LOC101747844 (Carbohydrate sulfotransferase), Gallus gallus

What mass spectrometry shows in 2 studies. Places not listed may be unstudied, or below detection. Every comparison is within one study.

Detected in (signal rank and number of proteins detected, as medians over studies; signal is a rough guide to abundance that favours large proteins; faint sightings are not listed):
- bursa of Fabricius (Gallus gallus with Reticuloendotheliosis virus) | #3600 of 5600 (1 study)

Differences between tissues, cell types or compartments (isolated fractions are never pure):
- migrasomes (collagen) vs cell body [Gallus gallus embryo cells]: 1.8x higher (n=3)
- migrasomes (trypsin) vs cell body [Gallus gallus embryo cells]: 1.6x higher (n=2)